Poly(I:C) stimulation of cultured human bronchial epithelial cells from asthma patients before inhaled budesonide

Airway epithelial cells brushed from adults with asthma before they began inhaled budesonide were expanded in culture and exposed to poly(I:C), or left unstimulated. Poly(I:C) is a synthetic double-stranded RNA that mimics viral replication intermediates and activates TLR3, RIG-I and MDA5, which drive type I and III interferon and inflammatory responses.

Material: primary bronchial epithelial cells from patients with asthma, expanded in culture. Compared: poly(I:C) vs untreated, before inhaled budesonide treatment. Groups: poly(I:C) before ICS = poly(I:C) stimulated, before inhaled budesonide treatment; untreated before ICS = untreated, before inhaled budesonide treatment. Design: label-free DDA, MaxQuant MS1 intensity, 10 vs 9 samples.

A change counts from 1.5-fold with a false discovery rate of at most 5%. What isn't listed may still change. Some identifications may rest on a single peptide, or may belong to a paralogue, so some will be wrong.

Of 1984 proteins compared, 1 was higher and none lower in “poly(I:C) before ICS” than in “untreated before ICS”.

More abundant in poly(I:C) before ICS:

| symbol | description | fold | replicates agreeing |
| --- | --- | --- | --- |
| APOL2 | Apolipoprotein L2 | 3.5× | 10/10 |

The protein that rose, apolipoprotein L2, is encoded by an interferon-inducible gene and fits an antiviral response to double-stranded RNA.